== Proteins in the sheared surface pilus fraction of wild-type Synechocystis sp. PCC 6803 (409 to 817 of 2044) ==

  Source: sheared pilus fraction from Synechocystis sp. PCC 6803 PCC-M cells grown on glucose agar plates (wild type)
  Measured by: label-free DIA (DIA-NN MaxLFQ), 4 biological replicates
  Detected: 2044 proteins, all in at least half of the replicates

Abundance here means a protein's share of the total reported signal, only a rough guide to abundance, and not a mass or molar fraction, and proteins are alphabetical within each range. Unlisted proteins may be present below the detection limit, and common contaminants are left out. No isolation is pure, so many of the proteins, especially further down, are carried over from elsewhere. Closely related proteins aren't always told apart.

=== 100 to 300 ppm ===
Acyl carrier protein (acpP); Acetyl-coenzyme A synthetase (acsA); Magnesium-protoporphyrin IX monomethyl ester [oxidative] cyclase 1 (acsF1); Alanine--tRNA ligase (alaS); Acetylglutamate kinase (argB); N-acetyl-gamma-glutamyl-phosphate reductase (argC); Acetylornithine aminotransferase (argD); Argininosuccinate lyase (argH); Asparagine--tRNA ligase (asnS); Aspartate--tRNA(Asp/Asn) ligase (aspS); ATP synthase subunit delta (atpH); Bacterioferritin BfrB (bfrB); Carbamoyl phosphate synthase large chain (carB); Carbonic anhydrase (ccaA); Carboxysome shell protein CcmK4 (ccmK4); Carboxysome shell protein CcmP (ccmP); Magnesium-protoporphyrin O-methyltransferase (chlM); chr1_105061; chr1_106343; chr1_126812; chr1_143957; chr1_157119; chr1_185846; chr1_186683; chr1_232675; chr1_239695.
chr1_246215; chr1_246784; chr1_27317; chr1_290236; chr1_89481; chr1_9090; chr1_93138; chr1_98110; Chaperone protein ClpB 2 (clpB2); Probable 2-phosphosulfolactate phosphatase (comB); Chromophore lyase CpcS/CpeS 2 (cpcS2); Cyanophycinase (cphB); Zeta-carotene desaturase (crtQ); Cyanate hydratase (cynS); Cysteine synthase (cysK); 4-hydroxy-tetrahydrodipicolinate reductase (dapB); Diaminopimelate epimerase (dapF); GTPase Der (der); Putative diflavin flavoprotein A 3 (dfa3); Beta sliding clamp (dnaN); D-aminoacyl-tRNA deacylase (dtd3); 1-deoxy-D-xylulose 5-phosphate reductoisomerase (dxr); 3-hydroxyacyl-[acyl-carrier-protein] dehydratase FabZ (fabZ); Fructose-1,6-bisphosphatase class 1 (fbp); Fructose-bisphosphate aldolase class 1 (fda); Protein FLAP1 homolog A (flpA).
Bifunctional protein FolD (folD); GTP cyclohydrolase 1 (folE); ATP-dependent zinc metalloprotease FtsH 2 (ftsH2); Aspartyl/glutamyl-tRNA(Asn/Gln) amidotransferase subunit B (gatB); Glycogen synthase 1 (glgA1); 1,4-alpha-glucan branching enzyme GlgB (glgB); Glutamine--fructose-6-phosphate aminotransferase [isomerizing] (glmS); Citrate synthase (gltA); Glutamate--tRNA ligase (gltX); Serine hydroxymethyltransferase (glyA); Glycine--tRNA ligase alpha subunit (glyQ); Glycine--tRNA ligase beta subunit (glyS); 2,3-bisphosphoglycerate-independent phosphoglycerate mutase (gpmI); Glutathione synthetase (gshB); DNA gyrase subunit A (gyrA); DNA gyrase subunit B (gyrB); Glutamyl-tRNA reductase (hemA); Histidinol dehydrogenase (hisD); Homoserine dehydrogenase (hom); Isoleucine--tRNA ligase (ileS); Acetolactate synthase small subunit (ilvH); Translation initiation factor IF-1 (infA); Translation initiation factor IF-2 (infB); Translation initiation factor IF-3 (infC); Flavodoxin (isiB); 4-hydroxy-3-methylbut-2-en-1-yl diphosphate synthase (ferredoxin) (ispG).
Potassium-transporting ATPase potassium-binding subunit (kdpA); Potassium-transporting ATPase ATP-binding subunit (kdpB); 2-isopropylmalate synthase (leuA); 3-isopropylmalate dehydratase large subunit (leuC); 3-isopropylmalate dehydratase small subunit (leuD); Leucine--tRNA ligase (leuS); DNA ligase (ligA); Lysine--tRNA ligase (lysS); 4-alpha-glucanotransferase (malQ); Malate dehydrogenase (mdh); Methionine synthase (metH); Iron-sulfur cluster carrier protein (mrp); Methylthioribose-1-phosphate isomerase (mtnA); S-methyl-5'-thioadenosine phosphorylase (mtnP); NAD(P)H-quinone oxidoreductase subunit 1 (ndhA); NAD(P)H-quinone oxidoreductase chain 6 (ndhG); NAD(P)H-quinone oxidoreductase subunit I (ndhI); NAD(P)H-quinone oxidoreductase subunit J (ndhJ); Putative pyruvate-flavodoxin oxidoreductase (nifJ); Nitrate import ATP-binding protein NrtC (nrtC); Global nitrogen regulator (ntcA); Transcription termination/antitermination protein NusG (nusG); Phycocyanobilin:ferredoxin oxidoreductase (pcyA); Phytoene dehydrogenase (pds); Acetyl-CoA acetyltransferase (phaA); Poly(3-hydroxyalkanoate) polymerase subunit PhaE (phaE).
Phasin PhaP (phaP); Phosphate acyltransferase (plsX); Cation-transporting ATPase pma1 (pma1); Inorganic pyrophosphatase (ppa); Phosphoenolpyruvate carboxylase (ppc); Polyphosphate kinase (ppk); Peptide chain release factor 1 (prfA); Gamma-glutamyl phosphate reductase 1 (proA1); Gamma-glutamyl phosphate reductase 2 (proA2); Pyrroline-5-carboxylate reductase (proC); CyanoQ (psbQ); Phosphate import ATP-binding protein PstB 3 (pstB3); psysa_6401; Adenylosuccinate lyase (purB); Phosphoribosylaminoimidazole-succinocarboxamide synthase (purC); Phosphoribosylamine--glycine ligase (purD); Amidophosphoribosyltransferase (purF); Phosphoribosylformylglycinamidine synthase subunit PurL (purL); Pyruvate kinase 2 (pyk2); Orotate phosphoribosyltransferase (pyrE); Uridylate kinase (pyrH); Probable RuBisCO transcriptional regulator (rbcR); Large ribosomal subunit protein uL11 (rplK); Large ribosomal subunit protein uL16 (rplP); Large ribosomal subunit protein bL20 (rplT); Large ribosomal subunit protein uL22 (rplV).
Large ribosomal subunit protein uL24 (rplX); Large ribosomal subunit protein bL31 (rpmE); Small ribosomal subunit protein bS1B (rps1b); Small ribosomal subunit protein bS6 (rpsF); Small ribosomal subunit protein uS14 (rpsN); Small ribosomal subunit protein bS18 (rpsR); Small ribosomal subunit protein bS21 (rpsU); Protein translocase subunit SecA (secA); Protein translocase subunit SecY (secY); Serine--tRNA ligase (serS); Sulfite reductase [ferredoxin] (sir); sll0006; PatA subfamily (sll0038); Sll0048 protein (sll0048); sll0053; sll0067; Uncharacterized protein sll0103 (sll0103); Sll0148 protein (sll0148); Sll0172 protein (sll0172); Virginiamycin B lyase (sll0173); Sll0180 protein (sll0180); sll0222; sll0245; Sll0274 protein (sll0274); sll0320; sll0374.
Sll0446 protein (sll0446); Sll0493 protein (sll0493); Sll0540 protein (sll0540); Sll0553 protein (sll0553); Sll0577 protein (sll0577); Sll0585 protein (sll0585); Sll0602 protein (sll0602); Sll0623 protein (sll0623); Sll0630 protein (sll0630); Sll0638 protein (sll0638); sll0681; sll0682; sll0726; Sll0735 protein (sll0735); Sll0749 protein (sll0749); Putative peroxiredoxin sll0755 (sll0755); Sll0756 protein (sll0756); ABC transporter (sll0759); sll0764; Sll0858 protein (sll0858); Uncharacterized protein sll0944 (sll0944); sll1027; Sll1033 protein (sll1033); Sll1053 protein (sll1053); sll1143; Uncharacterized protein sll1178 (sll1178).
sll1180; sll1181; Sll1188 protein (sll1188); sll1212; sll1213; sll1221; sll1226; sll1283; histidine kinase (sll1296); Sll1308 protein (sll1308); sll1343; sll1370; Sll1390 protein (sll1390); Putative biopolymer transport protein ExbB-like 3 (sll1404); sll1406; sll1453; sll1484; Uncharacterized protein sll1526 (sll1526); Sll1530 protein (sll1530); sll1545; Sll1570 protein (sll1570); Sll1640 protein (sll1640); sll1641; sll1688; Sll1693 protein (sll1693); Sll1757 protein (sll1757).
Sll1830 protein (sll1830); L-threonylcarbamoyladenylate synthase (sll1866); Sll1886 protein (sll1886); Sll1940 protein (sll1940); S-layer protein (sll1951); Sll1961 protein (sll1961); sll1981; Sll5034 protein (sll5034); Non-heme chloroperoxidase (sll5080); CRISPR type III-associated protein domain-containing protein (sll7087); Uncharacterized protein (sll7090); Slr0038 protein (slr0038); Sensory transduction histidine kinase (slr0073); Slr0114 protein (slr0114); Ferredoxin (slr0148); slr0319; histidine kinase (slr0322); Uncharacterized AAA domain-containing protein ycf46 (slr0374); Slr0377 protein (slr0377); Slr0431 protein (slr0431); Thylakoid membrane protein slr0575 (slr0575); 47 kD protein (slr0609); Slr0645 protein (slr0645); slr0657; slr0659; Slr0670 protein (slr0670).
Putative biopolymer transport protein ExbB-like 2 (slr0677); Slr0699 protein (slr0699); Slr0719 protein (slr0719); slr0721; Slr0769 protein (slr0769); Slr0869 protein (slr0869); Slr0876 protein (slr0876); Endoglucanase (slr0897); Slr0962 protein (slr0962); Probable transcriptional regulatory protein slr0989 (slr0989); slr1044; Slr1097 protein (slr1097); Slr1103 protein (slr1103); slr1106; slr1124; 3-amino-5-hydroxybenzoic acid synthase (slr1140); Slr1177 protein (slr1177); Slr1178 protein (slr1178); Short-chain alcohol dehydrogenase family (slr1208); Slr1220 protein (slr1220); Epimerase family protein slr1223 (slr1223); slr1224; slr1233; Uncharacterized HIT-like protein slr1234 (slr1234); Slr1240 protein (slr1240); Slr1258 protein (slr1258).
Uncharacterized protein slr1261 (slr1261); Slr1263 protein (slr1263); Slr1270 protein (slr1270); Slr1273 protein (slr1273); slr1274; slr1319; Metalloprotease slr1322 (slr1322); slr1331; Slr1334 protein (slr1334); Slr1342 protein (slr1342); Slr1363 protein (slr1363); Slr1385 protein (slr1385); Slr1406 protein (slr1406); Slr1438 protein (slr1438); Membrane-associated protein slr1513 (slr1513); Putative carboxypeptidase slr1534 (slr1534); slr1615; Slr1619 protein (slr1619); Slr1624 protein (slr1624); Slr1702 protein (slr1702); Slr1763 protein (slr1763); Ycf54-like protein (slr1780); Slr1788 protein (slr1788); Slr1794 protein (slr1794); Thylakoid membrane protein slr1796 (slr1796); Slr1816 protein (slr1816).
slr1857; Anti-sigma factor antagonist (slr1859); Thylakoid membrane protein slr1949 (slr1949); Renin-binding protein (slr1975); Slr1977 protein (slr1977); Slr2000 protein (slr2000); Slr2015 protein (slr2015); Fat protein (slr2046); Slr2070 protein (slr2070); Slr2071 protein (slr2071); slr2088; D-isomer specific 2-hydroxyacid dehydrogenase family (slr2123); Slr5005 protein (slr5005); Uncharacterized protein (slr5126); N(1)-aminopropylagmatine ureohydrolase (speB1); Ssl2595 protein (ssl2595); Ssr1600 protein (ssr1600); Ssr1853 protein (ssr1853); Protein Thf1 (thf1); Threonine synthase (thrC); Threonine--tRNA ligase (thrS); Flavin-dependent thymidylate synthase (thyX); DNA topoisomerase 1 (topA); Triosephosphate isomerase (tpiA); Tryptophan synthase alpha chain (trpA); Tryptophan synthase beta chain (trpB).
Anthranilate synthase component 1 (trpE); Tryptophan--tRNA ligase (trpS); Urease subunit beta (ureB); Valine--tRNA ligase (valS); Photosystem II assembly factor Ycf39 (ycf39); Photosystem II assembly lipoprotein Ycf48 (ycf48); Acetazolamide conferring resistance protein zam (zam).

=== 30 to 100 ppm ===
3-dehydroquinate synthase (aroB); ATP synthase subunit b' (atpF2); Bicarbonate transporter BicA (bicA); Photosystem I biogenesis protein BtpA (btpA); Cytochrome c biogenesis protein CcsB (ccsB); chr1_125788; chr1_71434; Cytochrome c oxidase subunit 1 (ctaD); Probable adenylyl-sulfate kinase (cysC); 4-hydroxy-tetrahydrodipicolinate synthase (dapA); Protein DrgA (drgA).
Signal recognition particle protein (ffh); Glucokinase (glk); Glycerol-3-phosphate dehydrogenase [NAD(P)+] (gpsA); Histidinol-phosphate aminotransferase (hisC); ATP phosphoribosyltransferase regulatory subunit (hisZ); Circadian clock oscillator protein KaiC 1 (kaiC1); Probable signal peptidase I-2 (lepB2); Lipid-A-disaccharide synthase (lpxB); Glutamine-dependent NAD(+) synthetase (nadE); Demethylphylloquinone reductase NdbB (ndbB); Pyridoxine/pyridoxamine 5'-phosphate oxidase (pdxH).
Phenylalanine--tRNA ligase alpha subunit (pheS); Probable dihydroorotase-like protein (pyrC'); Bifunctional protein PyrR (pyrR); Large ribosomal subunit protein uL23 (rplW); Small ribosomal subunit protein bS20 (rpsT); Protein translocase subunit SecF (secF); CheY subfamily (sll0039); Uncharacterized ABC transporter ATP-binding protein sll0182 (sll0182); UPF0045 protein sll0230 (sll0230); Sll0301 protein (sll0301); Uncharacterized protein sll0335 (sll0335).
Uncharacterized ABC transporter ATP-binding protein sll0415 (sll0415); Sll0443 protein (sll0443); Sll0445 protein (sll0445); ABC transporter (sll0489); sll0626; Cation-transporting ATPase E1-E2 ATPase (sll0672); sll0712; Sll0887 protein (sll0887); sll1023; Sll1071 protein (sll1071); sll1104.
Sll1186 protein (sll1186); Uncharacterized protein sll1247 (sll1247); Sll1268 protein (sll1268); Sll1481 protein (sll1481); Sll1507 protein (sll1507); Sll1537 protein (sll1537); Fibrillin (sll1568); sll1575; sll1581; Uncharacterized protein sll1783 (sll1783); Sll5048 protein (sll5048).
Probable ATP-dependent transporter slr0075 (slr0075); Slr0334 protein (slr0334); Slr0356 protein (slr0356); 7-beta-(4-carbaxybutanamido)cephalosporanic acid acylase (slr0378); Uncharacterized protein slr0516 (slr0516); Slr0600 protein (slr0600); Slr0605 protein (slr0605); UDP-N-acetylglucosamine 2-epimerase (non-hydrolyzing) (slr0624); Slr0650 protein (slr0650); Slr0654 protein (slr0654); Slr0731 protein (slr0731).
Slr0825 protein (slr0825); Slr0929 protein (slr0929); Aldo/keto reductase slr0942 (slr0942); Uncharacterized tRNA/rRNA methyltransferase slr0955 (slr0955); Slr1104 protein (slr1104); Ferredoxin component (slr1205); slr1239; Slr1260 protein (slr1260); Slr1470 protein (slr1470); Slr1557 protein (slr1557); Slr1570 protein (slr1570).
Long-chain-fatty-acid CoA ligase (slr1609); slr1666; Photosystem II reaction center Psb28 protein (slr1739); Extracellular solute-binding protein (slr1740); slr1784; Slr1853 protein (slr1853); Slr2016 protein (slr2016); ABC transporter (slr2019); Slr2105 protein (slr2105); Slr7024 protein (slr7024); Slr8030 protein (slr8030).
Biosynthetic arginine decarboxylase 2 (speA2); Ssl2781 protein (ssl2781).